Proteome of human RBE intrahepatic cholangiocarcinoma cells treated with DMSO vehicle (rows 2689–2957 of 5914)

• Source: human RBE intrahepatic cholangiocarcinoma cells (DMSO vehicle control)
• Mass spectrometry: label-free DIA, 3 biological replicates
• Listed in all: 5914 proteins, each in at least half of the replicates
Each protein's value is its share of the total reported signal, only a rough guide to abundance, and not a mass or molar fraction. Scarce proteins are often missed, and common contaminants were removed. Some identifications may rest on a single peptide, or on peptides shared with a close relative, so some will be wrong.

• FMR1 Synaptic functional regulator FMR1 | 66 ppm
• ATG3 Ubiquitin-like-conjugating enzyme ATG3 | 66 ppm
• MYL6B Myosin light chain 6B | 66 ppm
• KDM5B Lysine-specific demethylase 5B | 66 ppm
• NOTCH2 Neurogenic locus notch homolog protein 2 | 66 ppm
• SAAL1 Protein SAAL1 | 66 ppm
• COG4 Conserved oligomeric Golgi complex subunit 4 | 66 ppm
• PPP1R11 E3 ubiquitin-protein ligase PPP1R11 | 66 ppm
• MAIP1 m-AAA protease-interacting protein 1, mitochondrial | 66 ppm
• USP47 Ubiquitin carboxyl-terminal hydrolase 47 | 66 ppm
• TACO1 Translational activator of cytochrome c oxidase 1 | 66 ppm
• KPNA3 Importin subunit alpha-4 | 66 ppm
• UQCRH Cytochrome b-c1 complex subunit 6, mitochondrial | 66 ppm
• MRPL20 Large ribosomal subunit protein bL20m | 66 ppm
• ARF6 ADP-ribosylation factor 6 | 66 ppm
• CYP51A1 Lanosterol 14-alpha demethylase | 66 ppm
• NRM Nurim | 66 ppm
• CLPB Mitochondrial disaggregase | 66 ppm
• PURA Transcriptional activator protein Pur-alpha | 66 ppm
• THYN1 Thymocyte nuclear protein 1 | 66 ppm
• CYB5R3 NADH-cytochrome b5 reductase 3 | 66 ppm
• BLMH Bleomycin hydrolase | 66 ppm
• NADSYN1 Glutamine-dependent NAD(+) synthetase | 66 ppm
• PRPF40A Pre-mRNA-processing factor 40 homolog A | 66 ppm
• RBM12B RNA-binding protein 12B | 66 ppm
• SMARCD2 SWI/SNF-related matrix-associated actin-dependent regulator of chromatin subfamily D member 2 | 66 ppm
• RPP25L Ribonuclease P protein subunit p25-like protein | 66 ppm
• FSCN1 Fascin | 66 ppm
• MAPRE3 Microtubule-associated protein RP/EB family member 3 | 65 ppm
• MRPL44 Large ribosomal subunit protein mL44 | 65 ppm
• EXOSC3 Exosome complex component RRP40 | 65 ppm
• MCAT Malonyl-CoA-acyl carrier protein transacylase, mitochondrial | 65 ppm
• DIAPH2 Protein diaphanous homolog 2 | 65 ppm
• SPTLC2 Serine palmitoyltransferase 2 | 65 ppm
• PNPT1 Polyribonucleotide nucleotidyltransferase 1, mitochondrial | 65 ppm
• UBE2Q1 Ubiquitin-conjugating enzyme E2 Q1 | 65 ppm
• YTHDC1 YTH domain-containing protein 1 | 65 ppm
• LUC7L2 Putative RNA-binding protein Luc7-like 2 | 65 ppm
• AKAP8L A-kinase anchor protein 8-like | 65 ppm
• IFI35 Interferon-induced 35 kDa protein | 65 ppm
• MRPS31 Small ribosomal subunit protein mS31 | 65 ppm
• PRCP Lysosomal Pro-X carboxypeptidase | 65 ppm
• PATL1 Protein PAT1 homolog 1 | 65 ppm
• HOOK3 Protein Hook homolog 3 | 65 ppm
• MRGBP MRG/MORF4L-binding protein | 65 ppm
• AGO1 Protein argonaute-1 | 65 ppm
• MRPS18A Large ribosomal subunit protein mL66 | 65 ppm
• GDE1 Glycerophosphodiester phosphodiesterase 1 | 65 ppm
• HLTF Helicase-like transcription factor | 65 ppm
• DNAJA3 DnaJ homolog subfamily A member 3, mitochondrial | 65 ppm
• MPHOSPH8 M-phase phosphoprotein 8 | 65 ppm
• ERRFI1 ERBB receptor feedback inhibitor 1 | 65 ppm
• SPRYD7 SPRY domain-containing protein 7 | 65 ppm
• FBLIM1 Filamin-binding LIM protein 1 | 65 ppm
• RANBP10 Ran-binding protein 10 | 65 ppm
• CKS1B Cyclin-dependent kinases regulatory subunit 1 | 65 ppm
• BABAM1 BRISC and BRCA1-A complex member 1 | 65 ppm
• PRAF2 PRA1 family protein 2 | 65 ppm
• ZMPSTE24 CAAX prenyl protease 1 homolog | 65 ppm
• NUDT9 ADP-ribose pyrophosphatase, mitochondrial | 65 ppm
• CLP1 Polyribonucleotide 5'-hydroxyl-kinase Clp1 | 65 ppm
• DHX36 ATP-dependent DNA/RNA helicase DHX36 | 64 ppm
• CUL4A Cullin-4A | 64 ppm
• DCTN3 Dynactin subunit 3 | 64 ppm
• BCLAF1 Bcl-2-associated transcription factor 1 | 64 ppm
• GINS4 DNA replication complex GINS protein SLD5 | 64 ppm
• TMEM70 Transmembrane protein 70, mitochondrial | 64 ppm
• ARL6IP4 ADP-ribosylation factor-like protein 6-interacting protein 4 | 64 ppm
• SFXN4 Sideroflexin-4 | 64 ppm
• ADD3 Gamma-adducin | 64 ppm
• AUH Methylglutaconyl-CoA hydratase, mitochondrial | 64 ppm
• UBAP1 Ubiquitin-associated protein 1 | 64 ppm
• PRPF38B Pre-mRNA-splicing factor 38B | 64 ppm
• TAOK3 Serine/threonine-protein kinase TAO3 | 64 ppm
• EARS2 Nondiscriminating glutamyl-tRNA synthetase EARS2, mitochondrial | 64 ppm
• HDHD5 Haloacid dehalogenase-like hydrolase domain-containing 5 | 64 ppm
• ANO6 Anoctamin-6 | 64 ppm
• NAMPT Nicotinamide phosphoribosyltransferase | 64 ppm
• CSNK1G1 Casein kinase I isoform gamma-1 | 64 ppm
• NUCB1 Nucleobindin-1 | 64 ppm
• AP1G2 AP-1 complex subunit gamma-like 2 | 64 ppm
• HMBS Porphobilinogen deaminase | 64 ppm
• ALDH5A1 Succinate-semialdehyde dehydrogenase, mitochondrial | 64 ppm
• PPP6R3 Serine/threonine-protein phosphatase 6 regulatory subunit 3 | 64 ppm
• PGP Glycerol-3-phosphate phosphatase | 64 ppm
• BUD31 Protein BUD31 homolog | 64 ppm
• TRMT6 tRNA (adenine(58)-N(1))-methyltransferase non-catalytic subunit TRM6 | 64 ppm
• RPUSD3 Mitochondrial mRNA pseudouridine synthase RPUSD3 | 64 ppm
• RPL22L1 Ribosomal protein eL22-like | 64 ppm
• NEMF Ribosome quality control complex subunit NEMF | 64 ppm
• WDR55 WD repeat-containing protein 55 | 64 ppm
• PPP5C Serine/threonine-protein phosphatase 5 | 64 ppm
• GOLGB1 Golgin subfamily B member 1 | 64 ppm
• MRRF Ribosome-recycling factor, mitochondrial | 64 ppm
• USP53 Ubiquitin carboxyl-terminal hydrolase 53 | 64 ppm
• MBD3 Methyl-CpG-binding domain protein 3 | 64 ppm
• HEATR1 HEAT repeat-containing protein 1 | 64 ppm
• NXF1 Nuclear RNA export factor 1 | 64 ppm
• FCF1 rRNA-processing protein FCF1 homolog | 64 ppm
• SHMT1 Serine hydroxymethyltransferase, cytosolic | 64 ppm
• FECH Ferrochelatase, mitochondrial | 63 ppm
• CNOT3 CCR4-NOT transcription complex subunit 3 | 63 ppm
• MRPL4 Large ribosomal subunit protein uL4m | 63 ppm
• CHMP4B Charged multivesicular body protein 4b | 63 ppm
• GTF3C5 General transcription factor 3C polypeptide 5 | 63 ppm
• MAP2K2 Dual specificity mitogen-activated protein kinase kinase 2 | 63 ppm
• ANP32B Acidic leucine-rich nuclear phosphoprotein 32 family member B | 63 ppm
• LSM14B Protein LSM14 homolog B | 63 ppm
• STK26 Serine/threonine-protein kinase 26 | 63 ppm
• ITGAE Integrin alpha-E | 63 ppm
• AP3S1 AP-3 complex subunit sigma-1 | 63 ppm
• NUP58 Nucleoporin p58/p45 | 63 ppm
• GOSR2 Golgi SNAP receptor complex member 2 | 63 ppm
• TBC1D24 TBC1 domain family member 24 | 63 ppm
• NUDT16L1 Tudor-interacting repair regulator protein | 63 ppm
• PIAS1 E3 SUMO-protein ligase PIAS1 | 63 ppm
• WASF2 Actin-binding protein WASF2 | 63 ppm
• ACADM Medium-chain specific acyl-CoA dehydrogenase, mitochondrial | 63 ppm
• ARMC5 Armadillo repeat-containing protein 5 | 63 ppm
• ATF1 Cyclic AMP-dependent transcription factor ATF-1 | 63 ppm
• DIDO1 Death-inducer obliterator 1 | 63 ppm
• CHAF1B Chromatin assembly factor 1 subunit B | 63 ppm
• IKBKB Inhibitor of nuclear factor kappa-B kinase subunit beta | 63 ppm
• JAK1 Tyrosine-protein kinase JAK1 | 63 ppm
• NOC2L Nucleolar complex protein 2 homolog | 63 ppm
• MRPL46 Large ribosomal subunit protein mL46 | 63 ppm
• APPL2 DCC-interacting protein 13-beta | 63 ppm
• DGCR8 Microprocessor complex subunit DGCR8 | 63 ppm
• CIC Protein capicua homolog | 63 ppm
• ECSIT Evolutionarily conserved signaling intermediate in Toll pathway, mitochondrial | 63 ppm
• MRPS21 Small ribosomal subunit protein bS21m | 63 ppm
• MT-ATP6 ATP synthase F(0) complex subunit a | 63 ppm
• AMDHD2 N-acetylglucosamine-6-phosphate deacetylase | 63 ppm
• TRIM16 Tripartite motif-containing protein 16 | 63 ppm
• NIT1 Deaminated glutathione amidase | 63 ppm
• AMFR E3 ubiquitin-protein ligase AMFR | 63 ppm
• CDCA8 Borealin | 63 ppm
• LAMP2 Lysosome-associated membrane glycoprotein 2 | 63 ppm
• PPP2R2A Serine/threonine-protein phosphatase 2A 55 kDa regulatory subunit B alpha isoform | 63 ppm
• EMC3 ER membrane protein complex subunit 3 | 63 ppm
• MOB1B MOB kinase activator 1B | 63 ppm
• POLR2M DNA-directed RNA polymerase II subunit GRINL1A, isoforms 4/5 | 63 ppm
• SFXN2 Sideroflexin-2 | 63 ppm
• PTRH2 Peptidyl-tRNA hydrolase 2, mitochondrial | 63 ppm
• AGK Acylglycerol kinase, mitochondrial | 63 ppm
• ABCB10 ATP-binding cassette sub-family B member 10, mitochondrial | 63 ppm
• WDR46 WD repeat-containing protein 46 | 63 ppm
• NIPSNAP3A Protein NipSnap homolog 3A | 63 ppm
• SRSF6 Serine/arginine-rich splicing factor 6 | 63 ppm
• XPO5 Exportin-5 | 63 ppm
• SUMO1 Small ubiquitin-related modifier 1 | 62 ppm
• FZD2 Frizzled-2 | 62 ppm
• CCNK Cyclin-K | 62 ppm
• UBA3 NEDD8-activating enzyme E1 catalytic subunit | 62 ppm
• CNP 2',3'-cyclic-nucleotide 3'-phosphodiesterase | 62 ppm
• VAMP8 Vesicle-associated membrane protein 8 | 62 ppm
• TOLLIP Toll-interacting protein | 62 ppm
• IFT140 Intraflagellar transport protein 140 homolog | 62 ppm
• DAP3 Small ribosomal subunit protein mS29 | 62 ppm
• RPRD2 Regulation of nuclear pre-mRNA domain-containing protein 2 | 62 ppm
• FBXO30 F-box only protein 30 | 62 ppm
• LMNB2 Lamin-B2 | 62 ppm
• UBTF Nucleolar transcription factor 1 | 62 ppm
• TYW5 tRNA wybutosine-synthesizing protein 5 | 62 ppm
• GLB1 Beta-galactosidase | 62 ppm
• DYNLT1 Dynein light chain Tctex-type 1 | 62 ppm
• NISCH Nischarin | 62 ppm
• SLC12A9 Solute carrier family 12 member 9 | 62 ppm
• MGST1 Microsomal glutathione S-transferase 1 | 62 ppm
• PCID2 PCI domain-containing protein 2 | 62 ppm
• CMIP C-Maf-inducing protein | 62 ppm
• WDR6 tRNA (34-2'-O)-methyltransferase regulator WDR6 | 62 ppm
• UFC1 Ubiquitin-fold modifier-conjugating enzyme 1 | 62 ppm
• PLK1 Serine/threonine-protein kinase PLK1 | 62 ppm
• GFM2 Ribosome-releasing factor 2, mitochondrial | 62 ppm
• NACA Nascent polypeptide-associated complex subunit alpha, muscle-specific form | 62 ppm
• VASN Vasorin | 62 ppm
• RPIA Ribose-5-phosphate isomerase | 62 ppm
• RFC3 Replication factor C subunit 3 | 62 ppm
• SKIC2 Superkiller complex protein 2 | 62 ppm
• NT5DC2 5'-nucleotidase domain-containing protein 2 | 62 ppm
• BCS1L Mitochondrial chaperone BCS1 | 62 ppm
• TLE1 Transducin-like enhancer protein 1 | 62 ppm
• ATXN2 Ataxin-2 | 62 ppm
• HECTD3 E3 ubiquitin-protein ligase HECTD3 | 62 ppm
• DIS3L2 DIS3-like exonuclease 2 | 62 ppm
• ATP2C1 Calcium-transporting ATPase type 2C member 1 | 61 ppm
• PEG10 Retrotransposon-derived protein PEG10 | 61 ppm
• ENOPH1 Enolase-phosphatase E1 | 61 ppm
• BAG1 BAG family molecular chaperone regulator 1 | 61 ppm
• SNRPA1 U2 small nuclear ribonucleoprotein A' | 61 ppm
• XPO7 Exportin-7 | 61 ppm
• MYCBP c-Myc-binding protein | 61 ppm
• EXOC4 Exocyst complex component 4 | 61 ppm
• OSBPL5 Oxysterol-binding protein-related protein 5 | 61 ppm
• NEK6 Serine/threonine-protein kinase Nek6 | 61 ppm
• LRRC8A Volume-regulated anion channel subunit LRRC8A | 61 ppm
• AARSD1 Alanyl-tRNA editing protein Aarsd1 | 61 ppm
• SPECC1L Cytospin-A | 61 ppm
• RAB23 Ras-related protein Rab-23 | 61 ppm
• TSC22D4 TSC22 domain family protein 4 | 61 ppm
• RING1 E3 ubiquitin-protein ligase RING1 | 61 ppm
• DCTD Deoxycytidylate deaminase | 61 ppm
• CHCHD5 Coiled-coil-helix-coiled-coil-helix domain-containing protein 5 | 61 ppm
• NT5DC3 5'-nucleotidase domain-containing protein 3 | 61 ppm
• CRTC2 CREB-regulated transcription coactivator 2 | 61 ppm
• SNX27 Sorting nexin-27 | 61 ppm
• TOR4A Torsin-4A | 61 ppm
• PHF10 PHD finger protein 10 | 61 ppm
• FIBP Acidic fibroblast growth factor intracellular-binding protein | 61 ppm
• RPP21 Ribonuclease P protein subunit p21 | 61 ppm
• NSD3 Histone-lysine N-methyltransferase NSD3 | 61 ppm
• TRAF2 TNF receptor-associated factor 2 | 61 ppm
• SNX33 Sorting nexin-33 | 61 ppm
• SLC25A19 Mitochondrial thiamine pyrophosphate carrier | 61 ppm
• C12orf57 Protein C10 | 61 ppm
• SOD1 Superoxide dismutase [Cu-Zn] | 61 ppm
• NFIC Nuclear factor 1 C-type | 61 ppm
• GOT2 Aspartate aminotransferase, mitochondrial | 61 ppm
• LRATD2 Protein LRATD2 | 61 ppm
• SP100 Nuclear autoantigen Sp-100 | 61 ppm
• PDK1 [Pyruvate dehydrogenase (acetyl-transferring)] kinase isozyme 1, mitochondrial | 61 ppm
• RAPH1 Ras-associated and pleckstrin homology domains-containing protein 1 | 61 ppm
• SSU72 RNA polymerase II subunit A C-terminal domain phosphatase SSU72 | 61 ppm
• RPL36AL Ribosomal protein eL42-like | 61 ppm
• SUGP2 SURP and G-patch domain-containing protein 2 | 61 ppm
• SLC9A6 Sodium/hydrogen exchanger 6 | 61 ppm
• CDK5RAP3 CDK5 regulatory subunit-associated protein 3 | 61 ppm
• VRTN Vertnin | 61 ppm
• COL4A2 Collagen alpha-2(IV) chain | 61 ppm
• RAB11FIP5 Rab11 family-interacting protein 5 | 61 ppm
• HK2 Hexokinase-2 | 61 ppm
• CNOT2 CCR4-NOT transcription complex subunit 2 | 61 ppm
• UCHL3 Ubiquitin carboxyl-terminal hydrolase isozyme L3 | 61 ppm
• TMED5 Transmembrane emp24 domain-containing protein 5 | 61 ppm
• WASHC3 WASH complex subunit 3 | 61 ppm
• SELENOF Selenoprotein F | 60 ppm
• MIX23 Protein MIX23 | 60 ppm
• GPHN Gephyrin | 60 ppm
• MMGT1 ER membrane protein complex subunit 5 | 60 ppm
• ACAP2 Arf-GAP with coiled-coil, ANK repeat and PH domain-containing protein 2 | 60 ppm
• SLTM SAFB-like transcription modulator | 60 ppm
• PLCG1 1-phosphatidylinositol 4,5-bisphosphate phosphodiesterase gamma-1 | 60 ppm
• CCDC47 PAT complex subunit CCDC47 | 60 ppm
• H2BC26 Histone H2B type 3-B | 60 ppm
• SEC13 Protein SEC13 homolog | 60 ppm
• POLR1B DNA-directed RNA polymerase I subunit RPA2 | 60 ppm
• CD81 CD81 antigen | 60 ppm
• MYO6 Unconventional myosin-6 | 60 ppm
• RCC1L RCC1-like G exchanging factor-like protein | 60 ppm
• MRPL13 Large ribosomal subunit protein uL13m | 60 ppm
• SEPTIN8 Septin-8 | 60 ppm
• TMED7 Transmembrane emp24 domain-containing protein 7 | 60 ppm
• CUL1 Cullin-1 | 60 ppm
• ABRAXAS2 BRISC complex subunit Abraxas 2 | 60 ppm
• DESI1 Desumoylating isopeptidase 1 | 60 ppm
• FDX1 Adrenodoxin, mitochondrial | 60 ppm
• POP4 Ribonuclease P protein subunit p29 | 60 ppm
• RTN4 Reticulon | 60 ppm
• YAP1 Transcriptional coactivator YAP1 | 60 ppm
• NDE1 Nuclear distribution protein nudE homolog 1 | 60 ppm
• RPF2 Ribosome production factor 2 homolog | 60 ppm
• MED21 Mediator of RNA polymerase II transcription subunit 21 | 60 ppm
• AP1G1 AP-1 complex subunit gamma-1 | 60 ppm
• AJUBA LIM domain-containing protein ajuba | 60 ppm
• PPM1B Protein phosphatase 1B | 60 ppm
• MRPL48 Large ribosomal subunit protein mL48 | 60 ppm
• TIMM8B Mitochondrial import inner membrane translocase subunit Tim8 B | 60 ppm
• GNE Bifunctional UDP-N-acetylglucosamine 2-epimerase/N-acetylmannosamine kinase | 59 ppm